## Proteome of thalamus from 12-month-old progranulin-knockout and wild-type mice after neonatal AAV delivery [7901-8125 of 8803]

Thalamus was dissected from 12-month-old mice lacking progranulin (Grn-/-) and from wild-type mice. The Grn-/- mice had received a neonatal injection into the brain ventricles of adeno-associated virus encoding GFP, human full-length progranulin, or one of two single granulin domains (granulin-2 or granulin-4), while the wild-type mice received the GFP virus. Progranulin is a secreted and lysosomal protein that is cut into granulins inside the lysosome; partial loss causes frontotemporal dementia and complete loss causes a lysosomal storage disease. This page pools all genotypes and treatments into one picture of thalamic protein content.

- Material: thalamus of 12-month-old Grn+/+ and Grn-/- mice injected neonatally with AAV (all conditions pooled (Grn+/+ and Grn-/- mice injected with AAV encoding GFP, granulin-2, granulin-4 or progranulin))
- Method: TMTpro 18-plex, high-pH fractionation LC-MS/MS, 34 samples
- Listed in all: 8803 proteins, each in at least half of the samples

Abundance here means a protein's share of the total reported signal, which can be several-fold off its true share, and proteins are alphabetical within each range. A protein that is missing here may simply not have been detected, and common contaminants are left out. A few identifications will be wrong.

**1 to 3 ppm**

| Gene | Protein name |
| --- | --- |
| 2310009B15Rik | RIKEN cDNA 2310009B15 gene |
| A2IXM7 | Anti-CD30 moab Ki-4 scFv |
| Aatf | Protein AATF |
| Actmap | Actin maturation protease |
| Actr8 | Actin-related protein 8 |
| Acvr1c | Receptor protein serine/threonine kinase |
| Ahdc1 | Transcription factor Gibbin |
| Aldoart1 | Fructose-bisphosphate aldolase |
| Alg6 | Dolichyl pyrophosphate Man9GlcNAc2 alpha-1,3-glucosyltransferase |
| Ambra1 | Activating molecule in BECN1-regulated autophagy protein 1 |
| Ankrd13c | Ankyrin repeat domain-containing protein 13C |
| Ap1ar | AP1AR |
| Apbb2 | Amyloid-beta A4 precursor protein-binding family B member 2 |
| Apol8 | Uncharacterized protein |
| Arhgef28 | Rho guanine nucleotide exchange factor 28 |
| Arr3 | Arrestin-C |
| Aspg | 60 kDa lysophospholipase |
| Atp13a4 | Cation-transporting ATPase |
| Atpsckmt | ATP synthase subunit C lysine N-methyltransferase |
| Axin1 | Axin-1 |
| Bcl11a | BCL11 transcription factor A |
| Brd8 | Bromodomain-containing protein 8 |
| Brip1os | 4632419I22Rik protein |
| C8b | Complement component C8 beta chain |
| Ca11 | Carbonic anhydrase-related protein 11 |
| Cacna1s | Voltage-dependent L-type calcium channel subunit alpha-1S |
| Camk1g | Calcium/calmodulin-dependent protein kinase type 1G |
| Casp6 | Uncharacterized protein |
| Cbll1 | E3 ubiquitin-protein ligase Hakai |
| Ccdc39 | Coiled-coil domain-containing protein 39 |
| Ccdc9b | Coiled-coil domain-containing protein 9B |
| Ccnt2 | Cyclin-T2 |
| Cd55 | Complement decay-accelerating factor, GPI-anchored |
| Cd5l | CD5 antigen-like |
| Cd93 | Complement component C1q receptor |
| Cdyl2 | Chromo domain-containing protein |
| Chpt1 | Cholinephosphotransferase 1 |
| Cnksr3 | Connector enhancer of kinase suppressor of ras 3 |
| Cyp27a1 | Cyp27a1 protein |
| Cyp4f15 | Cyp4f15 protein |
| Dcaf12l1 | DDB1- and CUL4-associated factor 12-like protein 1 |
| Dcn | Decorin |
| Dcun1d5 | DCN1-like protein 5 |
| Dhx37 | DEAH (Asp-Glu-Ala-His) box polypeptide 37 |
| Dhx8 | Uncharacterized protein |
| Dnal4 | Dynein light chain |
| Dok6 | Docking protein 6 |
| Dpys | Dihydropyrimidinase |
| Dus2 | tRNA-dihydrouridine(20) synthase [NAD(P)+]-like |
| Dusp12 | Dual specificity protein phosphatase 12 |
| Dzip1l | Cilium assembly protein DZIP1L |
| E2f4 | Transcription factor E2F4 |
| Ebag9 | Receptor-binding cancer antigen-expressed on SiSo cells |
| Eepd1 | Endonuclease/exonuclease/phosphatase family domain-containing protein 1 |
| Ercc3 | General transcription and DNA repair factor IIH helicase/translocase subunit XPB |
| Erf | ETS domain-containing transcription factor ERF |
| Ext2 | Exostosin-2 |
| Faap100 | Fanconi anemia core complex-associated protein 100 |
| Fads3 | Fatty acid desaturase splice variant |
| Fam107b | Protein FAM107B |
| Fam163b | Protein FAM163B |
| Fam89b | Leucine repeat adapter protein 25 |
| Farp2 | FERM, ARHGEF and pleckstrin domain-containing protein 2 |
| Fastkd5 | FAST kinase domain-containing protein 5, mitochondrial |
| Fbh1 | F-box DNA helicase 1 |
| Fblim1 | Filamin-binding LIM protein 1 |
| Fbp2 | FBPase domain-containing protein |
| Fbxl17 | F-box/LRR-repeat protein 17 |
| Fbxo11 | F-box only protein 11 |
| Fcgr1 | High affinity immunoglobulin gamma Fc receptor I |
| Fetub | GUGU alpha |
| Fkbp1b | Peptidyl-prolyl cis-trans isomerase FKBP1B |
| Flywch2 | FLYWCH family member 2 |
| Fnbp4 | Formin-binding protein 4 |
| Gabrg1 | Gamma-aminobutyric acid receptor subunit gamma-1 |
| Glt1d1 | Glycosyltransferase 1 domain-containing protein 1 |
| Gm6498 | Gp_dh_N domain-containing protein |
| Gpi1 | Glucose-6-phosphate isomerase |
| Gpr22 | G-protein-coupled receptor 22 |
| Grem2 | Gremlin-2 |
| Gtdc1 | Glycosyltransferase-like domain-containing protein 1 |
| Gtf2h2 | General transcription factor IIH subunit |
| Gtf2h4 | General transcription factor IIH subunit 4 |
| Gtpbp3 | tRNA modification GTPase GTPBP3, mitochondrial |
| Hcrt | Hypocretin neuropeptide precursor |
| Hexim2 | Protein HEXIM2 |
| Hif1an | Hypoxia-inducible factor 1-alpha inhibitor |
| Hs6st2 | Heparan-sulfate 6-O-sulfotransferase 2 |
| Igfbp7 | Insulin-like growth factor binding protein 7 |
| Inmt | Indolethylamine N-methyltransferase |
| Ints2 | Uncharacterized protein |
| Ints7 | Integrator complex subunit 7 |
| Ints8 | Integrator complex subunit 8 |
| Isg20l2 | Interferon-stimulated 20 kDa exonuclease-like 2 |
| Josd1 | Josephin-1 |
| Kbtbd7 | Kelch repeat and BTB (POZ) domain containing 7 |
| Kcnk10 | Potassium channel subfamily K member 10 |
| Kcnk2 | Potassium channel subfamily K member 2 |
| Kitlg | Kit ligand |
| Laptm4b | Lysosomal-associated transmembrane protein 4B |
| Lingo3 | Leucine-rich repeat and immunoglobulin-like domain-containing nogo receptor-interacting protein 3 |
| Lpxn | Lpxn protein |
| Lrch2 | Leucine-rich repeat and calponin homology domain-containing protein 2 |
| Lrrc24 | Leucine-rich repeat-containing protein 24 |
| Man1a1 | Mannosyl-oligosaccharide 1,2-alpha-mannosidase IA |
| Man2a1 | Alpha-mannosidase 2 |
| Map3k15 | Mitogen-activated protein kinase kinase kinase 15 |
| Masp1 | Mannan-binding lectin serine protease 1 |
| Med10 | Mediator of RNA polymerase II transcription subunit 10 |
| Mgat3 | Beta-1,4-mannosyl-glycoprotein 4-beta-N-acetylglucosaminyltransferase |
| Mkrn1 | E3 ubiquitin-protein ligase makorin-1 |
| Mmp17 | Matrix metalloproteinase-17 |
| Mocs1 | Molybdenum cofactor biosynthesis protein 1 |
| Mrps18c | Small ribosomal subunit protein bS18m |
| Msl1 | Male-specific lethal 1 homolog |
| Mylk2 | Mylk2 protein |
| Natd1 | Protein NATD1 |
| Ndor1 | NADPH-dependent diflavin oxidoreductase 1 |
| Nfib | Nuclear factor 1 |
| Nhlrc3 | NHL repeat-containing protein 3 |
| Noc4l | Nucleolar complex protein 4 homolog |
| Nol4 | Nucleolar protein 4 |
| Nphp4 | Nephrocystin-4 |
| Pagr1a | PAXIP1-associated glutamate-rich protein 1A |
| Paqr6 | Membrane progestin receptor delta |
| Parp12 | Protein mono-ADP-ribosyltransferase PARP12 |
| Parp14 | Protein mono-ADP-ribosyltransferase PARP14 |
| Pcdhga10 | Protocadherin gamma A10 |
| Pde5a | Phosphodiesterase |
| Pdgfra | Platelet-derived growth factor receptor alpha |
| Peli1 | E3 ubiquitin-protein ligase pellino homolog |
| Pex13 | Peroxisomal membrane protein PEX13 |
| Pfkfb4 | 6-phosphofructo-2-kinase/fructose-2,6-bisphosphatase 4 |
| Pgghg | Protein-glucosylgalactosylhydroxylysine glucosidase |
| Phf1 | PHD finger protein 1 |
| Plce1 | Phosphoinositide phospholipase C |
| Plch1 | Phosphoinositide phospholipase C |
| Pld4 | 5'-3' exonuclease PLD4 |
| Pnp2 | Purine nucleoside phosphorylase |
| Pnpla2 | Patatin-like phospholipase domain-containing protein 2 |
| Pomk | Protein O-mannose kinase |
| Ppp2r3a | 3222402P14Rik protein |
| Prom1 | Prominin-1 |
| Prr5 | Proline-rich protein 5 |
| ptchd1 | Patched domain-containing protein 1 |
| Q3UE11 | Fe2OG dioxygenase domain-containing protein |
| Q3V455 | Nicotinamide-nucleotide adenylyltransferase |
| Q8C7M6 | Protein FAN |
| Q8CEX1 | CHCH domain-containing protein |
| Rangrf | Ran guanine nucleotide release factor |
| Rasd2 | GTP-binding protein Rhes |
| Rbm34 | RNA-binding protein 34 |
| Rcl1 | RNA 3'-terminal phosphate cyclase-like protein |
| Rel | Proto-oncogene c-Rel |
| Rere | Arginine-glutamic acid dipeptide repeats protein |
| Retsat | Retsat protein |
| Rgmb | Repulsive guidance molecule B |
| Rgs16 | Regulator of G-protein signaling 16 |
| Rhobtb3 | Rho-related BTB domain-containing protein 3 |
| Rlig1 | RNA ligase 1 |
| Rps6kb2 | Non-specific serine/threonine protein kinase |
| Rsph3b | Radial spoke head protein 3 homolog B |
| Rusc1 | AP-4 complex accessory subunit RUSC1 |
| Sac3d1 | SAC3 domain-containing protein 1 |
| Scgn | Secretagogin |
| Sema3c | Semaphorin-3C |
| Sfswap | Splicing factor, suppressor of white-apricot homolog |
| Sgf29 | SAGA-associated factor 29 |
| Shisal1 | Protein shisa-like-1 |
| Sidt2 | SID1 transmembrane family member 2 |
| Sirt4 | NAD-dependent protein lipoamidase sirtuin-4, mitochondrial |
| Slc22a5 | Organic cation/carnitine transporter 2 |
| Slc25a17 | Peroxisomal membrane protein PMP34 |
| Slc30a5 | Zinc transporter 5 |
| Slc31a1 | Uncharacterized protein |
| Slc6a8 | Transporter |
| Smim7 | Small integral membrane protein 7 |
| Smim8 | Small integral membrane protein 8 |
| Smtn | Smoothelin |
| Sptbn5 | Spectrin beta, non-erythrocytic 5 |
| St8sia1 | Uncharacterized protein |
| Supt4a | SPT4A, DSIF elongation factor subunit |
| Svil | Archvillin |
| Taf11 | Transcription initiation factor TFIID subunit 11 |
| Taf6l | TAF6-like RNA polymerase II p300/CBP-associated factor-associated factor 65 kDa subunit 6L |
| Tamalin | General receptor for phosphoinositides 1-associated scaffold protein |
| Tap2 | Uncharacterized protein |
| Tapbpl | Tapasin-related protein |
| Tasp1 | Threonine aspartase 1 |
| Tbpl1 | TATA box-binding protein-like 1 |
| Tcaf2 | TRPM8 channel-associated factor 2 |
| Tdp2 | Tyrosyl-DNA phosphodiesterase 2 |
| Tma16 | Translation machinery-associated protein 16 |
| Tmc6 | Transmembrane channel-like protein |
| Tmed1 | Transmembrane emp24 domain-containing protein 1 |
| Tmem115 | Transmembrane protein 115 |
| Tmem145 | Transmembrane protein 145 |
| Tmem14c | Transmembrane protein 14C |
| Tmem168 | Transmembrane protein 168 |
| Tmem169 | Transmembrane protein 169 |
| Tmem231 | Transmembrane protein 231 |
| Tmem38b | Trimeric intracellular cation channel type B |
| Tor3a | Torsin-3A |
| Tpgs2 | Tubulin polyglutamylase complex subunit 2 |
| Trim44 | Tripartite motif-containing protein 44 |
| Tsr1 | Pre-rRNA-processing protein TSR1 homolog |
| Tut1 | Speckle targeted PIP5K1A-regulated poly(A) polymerase |
| Txndc16 | Thioredoxin domain-containing protein 16 |
| Ube2e1 | Ubiquitin-conjugating enzyme E2 E1 |
| Ucp1 | Mitochondrial brown fat uncoupling protein 1 |
| Usp45 | Ubiquitin carboxyl-terminal hydrolase 45 |
| Utp6 | U3 small nucleolar RNA-associated protein 6 homolog |
| Virma | Protein virilizer homolog |
| Vstm2b | V-set and transmembrane domain-containing protein 2B |
| Wdr46 | WD repeat-containing protein 46 |
| Wdr75 | Uncharacterized protein |
| Yju2 | Splicing factor YJU2 |
| Zcrb1 | Zinc finger CCHC-type and RNA-binding motif-containing protein 1 |
| Zdhhc21 | Palmitoyltransferase ZDHHC21 |
| Zfp280d | Zinc finger protein 280D |
| Zfp651 | Zinc finger protein 651 |
| Zfp740 | Zinc finger protein 740 |
| Zfp92 | Zinc finger protein 92 |
| Znf281 | Zinc finger protein 281 |
| Znf771 | Zinc finger protein 771 |